HPX Hemopexin, Homo sapiens (entries 1 to 194 of 389)

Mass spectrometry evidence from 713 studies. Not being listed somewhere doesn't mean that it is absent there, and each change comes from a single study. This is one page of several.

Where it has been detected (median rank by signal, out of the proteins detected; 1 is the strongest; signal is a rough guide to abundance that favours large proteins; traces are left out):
- drain fluid — no. 6 of 1500 (1 study)
- kidney perfusate — no. 3 of 310 (1 study)
- surgical drain fluid — no. 9 of 1700 (1 study)
- aortic valve — no. 18 of 3800 (1 study)
- aqueous humor — no. 8 of 700 (7 studies, 6 to 12)
- IVF culture medium — no. 3 of 88 (1 study)
- bronchoalveolar lavage fluid — no. 16 of 1800 (5 studies, 3 to 570)
- bile — no. 18 of 2000 (2 studies, 5 to 30)
- dental pulp — no. 12 of 870 (1 study)
- follicular fluid — no. 10 of 590 (2 studies, 9 to 12)
- synovial fluid — no. 8 of 310 (3 studies, 6 to 20)
- synovial membrane — no. 39 of 7000 (1 study)
- vitreous humor — no. 12 of 600 (4 studies, 7 to 21)
- lymph node perfusate — no. 19 of 1500 (1 study)
- cerebrospinal fluid — no. 13 of 680 (34 studies, middle half 11 to 17)
- wound fluid — no. 14 of 750 (1 study)
- gingival crevicular fluid — no. 16 of 880 (1 study)
- gingival crevicular fluid (Homo sapiens with microbial community) — no. 28 of 2500 (1 study)
- ovary — no. 28 of 2300 (1 study)
- platelet-rich fibrin — no. 8 of 180 (1 study)
- liver metastasis — no. 50 of 7000 (1 study)
- anus — no. 31 of 2600 (1 study)
- seminal vesicle — no. 28 of 1800 (1 study)
- femoral artery — no. 43 of 3600 (1 study)
- breast — no. 34 of 2300 (6 studies, 13 to 85)
- exhaled breath condensate — no. 12 of 270 (1 study)
- blood serum — no. 13 of 310 (37 studies, middle half 10 to 16)
- uterine fluid — no. 38 of 2400 (1 study)
- cerebrospinal fluid (Homo sapiens with Streptococcus pneumoniae) — no. 10 of 160 (1 study)
- bronchoalveolar lavage fluid (Homo sapiens with Severe acute respiratory syndrome coronavirus 2) — no. 22 of 720 (1 study)
- seroma fluid — no. 12 of 210 (1 study)
- mural thrombus — no. 37 of 1700 (1 study)
- blood plasma — no. 16 of 310 (81 studies, middle half 12 to 19)
- olfactory mucosa — no. 53 of 3300 (1 study)
- nasal secretions — no. 36 of 1400 (1 study)
- mammary gland — no. 30 of 950 (1 study)
- skull — no. 64 of 4200 (2 studies, 51 to 78)
- amniotic fluid — no. 44 of 1700 (2 studies, 17 to 71)
- sonicate fluid — no. 46 of 1900 (2 studies, 20 to 72)
- ovarian tumor — no. 94 of 7300 (3 studies, 66 to 510)
- skull bone marrow — no. 75 of 4300 (1 study)
- exhaled breath condensate (Homo sapiens with Mycobacterium tuberculosis) — no. 18 of 240 (1 study)
- thoracic aorta — no. 98 of 6800 (1 study)
- lymph — no. 19 of 250 (1 study)
- paraganglioma — no. 71 of 3500 (1 study)
- pleura — no. 93 of 5500 (1 study)
- tumor interstitial fluid — no. 46 of 1400 (2 studies, 43 to 50)
- decidua — no. 55 of 1900 (1 study)
- pelvis — no. 95 of 5400 (1 study)
- pancreatic tumor — no. 98 of 5100 (4 studies, 93 to 200)
- carotid artery — no. 50 of 1200 (2 studies, 43 to 58)
- lung adenocarcinoma — no. 100 of 4800 (2 studies, 84 to 120)
- articular cartilage — no. 90 of 3800 (2 studies, 41 to 140)
- blood plasma (Homo sapiens with Severe acute respiratory syndrome coronavirus 2) — no. 25 of 290 (1 study)
- metastatic pancreatic ductal adenocarcinoma tumor — no. 120 of 7000 (1 study)
- coronary artery — no. 44 of 880 (1 study)
- placenta — no. 60 of 1600 (3 studies, 58 to 370)
- ocular surface — no. 61 of 1600 (1 study)
- appendix — no. 69 of 2000 (1 study)
- tear fluid — no. 72 of 2100 (8 studies, middle half 50 to 120)
- right atrial appendage — no. 99 of 3900 (1 study)
- subcutaneous adipose tissue — no. 90 of 3100 (4 studies, 31 to 1100)
- lymph node — no. 73 of 2000 (1 study)
- vertebra — no. 120 of 5700 (1 study)
- tear fluid and conjunctival cells — no. 56 of 1100 (1 study)
- left atrium — no. 120 of 5300 (1 study)
- visceral adipose tissue — no. 81 of 2300 (3 studies, 69 to 120)
- colon submucosa/wall — no. 94 of 3000 (1 study)
- right atrium — no. 120 of 5200 (2 studies, 120 to 130)
- colon mucosa — no. 110 of 3700 (4 studies, 77 to 160)
- mitral valve — no. 76 of 1900 (2 studies, 61 to 91)
- lung — no. 94 of 2900 (10 studies, middle half 48 to 130)
- sputum — no. 56 of 960 (5 studies, 22 to 180)
- skin — no. 83 of 2000 (15 studies, middle half 38 to 100)
- urine — no. 50 of 700 (16 studies, middle half 42 to 68)
- abdominal aorta — no. 46 of 600 (1 study)
- ovarian carcinoma — no. 140 of 4400 (1 study)
- dermal interstitial fluid — no. 73 of 1300 (1 study)
- anterior lens capsule — no. 150 of 5500 (1 study)
- colon — no. 140 of 4300 (9 studies, middle half 74 to 500)
- head and neck squamous cell carcinoma tumor — no. 210 of 9200 (1 study)
- peritoneum — no. 39 of 320 (1 study)
- infrarenal aorta — no. 110 of 2300 (1 study)
- blood — no. 69 of 950 (3 studies, 39 to 680)
- thyroid — no. 100 of 1900 (3 studies, 50 to 240)
- sural nerve — no. 71 of 920 (1 study)
- carotid atherosclerotic plaque — no. 130 of 3000 (2 studies, 110 to 140)
- colorectal tumor — no. 150 of 4000 (5 studies, 100 to 580)
- vertebra bone marrow — no. 180 of 5400 (1 study)
- peripheral nerve — no. 51 of 450 (1 study)
- kidney tubulointerstitium — no. 200 of 6800 (1 study)
- prostate — no. 120 of 2500 (5 studies, 44 to 880)
- trigeminal ganglion — no. 120 of 2300 (1 study)
- urinary bladder — no. 140 of 3100 (2 studies, 45 to 240)
- cerebral thrombus — no. 60 of 530 (1 study)
- melanoma — no. 220 of 6100 (2 studies, 170 to 270)
- chorionic villi — no. 94 of 1100 (2 studies, 60 to 130)
- intestine — no. 130 of 2200 (1 study)
- cord blood plasma — no. 35 of 150 (1 study)
- lung tumor — no. 200 of 4700 (5 studies, 88 to 420)
- vertebral bone marrow — no. 80 of 760 (1 study)
- meninges — no. 160 of 2800 (2 studies, 150 to 160)
- oral squamous cell carcinoma — no. 200 of 4600 (1 study)
- dermis — no. 140 of 2300 (3 studies, 67 to 160)
- muscle-tendon tissue — no. 170 of 3000 (1 study)
- endometrium — no. 200 of 4000 (1 study)
- pancreatic tumor stroma — no. 140 of 1900 (1 study)
- thyroid gland — no. 210 of 4000 (3 studies, 110 to 340)
- left atrial appendage — no. 160 of 2200 (1 study)
- nasal mucosa — no. 170 of 2400 (2 studies, 95 to 250)
- glioblastoma — no. 160 of 2000 (4 studies, 110 to 350)
- saliva (microbial community with Homo sapiens) — no. 120 of 1100 (1 study)
- adrenal medulla — no. 170 of 2400 (1 study)
- left ventricle — no. 260 of 5000 (5 studies, 160 to 430)
- saliva — no. 84 of 540 (15 studies, middle half 61 to 110)
- outer annulus fibrosus — no. 140 of 1500 (1 study)
- pelvis bone marrow — no. 280 of 5500 (1 study)
- medulloblastoma — no. 350 of 7700 (2 studies, 100 to 600)
- ileum — no. 240 of 3500 (1 study)
- uterosacral ligament — no. 120 of 870 (1 study)
- esophagus — no. 240 of 3400 (5 studies, 170 to 790)
- left ventricle myocardium — no. 220 of 2700 (3 studies, 150 to 530)
- jejunal mucosa — no. 360 of 6400 (1 study)
- interventricular septum — no. 330 of 5400 (1 study)
- adrenal gland — no. 380 of 6300 (3 studies, 140 to 710)
- vagina (microbial community with Homo sapiens) — no. 110 of 520 (1 study)
- gingiva — no. 190 of 1400 (1 study)
- feces (microbial community with Homo sapiens) — no. 200 of 1600 (1 study)
- right ventricle myocardium — no. 260 of 2600 (1 study)
- Merkel cell carcinoma xenograft tumor (Homo sapiens with Mus musculus) — no. 530 of 11000 (1 study)
- kidney cortex — no. 350 of 4600 (2 studies, 290 to 410)
- arterial media — no. 140 of 670 (1 study)
- semen — no. 190 of 1300 (2 studies, 63 to 310)
- cervix — no. 120 of 460 (1 study)
- heart left ventricle — no. 300 of 3100 (5 studies, 170 to 510)
- thrombus — no. 230 of 1800 (2 studies, 120 to 330)
- vestibular schwannoma — no. 130 of 530 (1 study)
- seminal plasma — no. 120 of 460 (2 studies, 79 to 160)
- high-grade glioma — no. 330 of 3500 (2 studies, 280 to 370)
- meningioma — no. 180 of 1100 (3 studies, 170 to 280)
- tonsil — no. 340 of 3600 (2 studies, 30 to 650)
- heart — no. 340 of 3500 (4 studies, 190 to 880)
- upper respiratory tract swabs (Homo sapiens with Severe acute respiratory syndrome coronavirus 2) — no. 200 of 1200 (1 study)
- amnion — no. 270 of 2100 (1 study)
- skeletal muscle interstitial fluid — no. 120 of 380 (1 study)
- inner limiting membrane — no. 160 of 670 (1 study)
- kidney — no. 320 of 2700 (10 studies, middle half 150 to 530)
- liver perfusate — no. 80 of 170 (1 study)
- breast tumor — no. 340 of 3100 (8 studies, middle half 290 to 410)
- bile duct — no. 340 of 2800 (2 studies, 160 to 520)
- pancreatic neuroendocrine neoplasm — no. 540 of 7000 (1 study)
- rectal cancer — no. 410 of 4000 (1 study)
- skeletal muscle — no. 300 of 2100 (17 studies, middle half 250 to 360)
- craniopharyngioma — no. 400 of 3600 (1 study)
- medulloblastoma tumor — no. 620 of 8300 (1 study)
- tumor — no. 540 of 6200 (1 study)
- glomerulus — no. 300 of 1800 (5 studies, 180 to 560)
- gastric tumor stroma — no. 280 of 1500 (1 study)
- liver — no. 480 of 4700 (20 studies, middle half 320 to 670)
- glioblastoma tumor — no. 390 of 3100 (1 study)
- kidney stone — no. 140 of 400 (1 study)
- glomeruli — no. 280 of 1600 (3 studies, 140 to 280)
- articular cartilage superficial zone — no. 79 of 120 (1 study)
- fibroblastic foci — no. 330 of 2000 (2 studies, 300 to 350)
- pancreatic stroma — no. 330 of 2000 (1 study)
- chorionic villus — no. 190 of 680 (1 study)
- colorectal adenoma — no. 540 of 5200 (2 studies, 490 to 590)
- type 2 skeletal muscle fibers — no. 340 of 1900 (1 study)
- breast lobules — no. 240 of 900 (1 study)
- type 1 skeletal muscle fibers — no. 370 of 1900 (1 study)
- pancreas — no. 530 of 3600 (6 studies, 450 to 1500)
- soleus muscle — no. 620 of 4700 (2 studies, 380 to 860)
- breast milk — no. 200 of 460 (1 study)
- Burkitt lymphoma tumor — no. 650 of 4900 (1 study)
- skeletal muscle fibers — no. 440 of 2200 (7 studies, 230 to 860)
- melanoma tumor — no. 500 of 2700 (1 study)
- pancreatic tumor epithelium — no. 560 of 3200 (1 study)
- dental plaque (microbial community with Homo sapiens) — no. 520 of 2500 (1 study)
- temporal artery — no. 700 of 4200 (1 study)
- epiretinal membrane — no. 370 of 1200 (1 study)
- platelets — no. 660 of 3300 (4 studies, 200 to 2000)
- myocardium — no. 610 of 2800 (1 study)
- medulla oblongata — no. 620 of 2900 (1 study)
- Ewing sarcoma xenograft tumors (Homo sapiens with Mus musculus) — no. 870 of 5600 (1 study)
- spleen — no. 690 of 3200 (1 study)
- exocrine pancreas parenchyma — no. 600 of 2500 (1 study)
- pancreatic islets — no. 890 of 5200 (2 studies, 270 to 1500)
- tubulointerstitium — no. 450 of 1300 (1 study)
- epithelium overlying fibroblastic foci — no. 660 of 2500 (1 study)
- brain — no. 890 of 4500 (4 studies, 350 to 970)
- occipital artery — no. 870 of 4200 (1 study)
- oral squamous cell carcinoma tissue — no. 560 of 1700 (1 study)
- gastric tumor tissue immune cells — no. 550 of 1600 (1 study)
- kidney tubules — no. 960 of 5000 (1 study)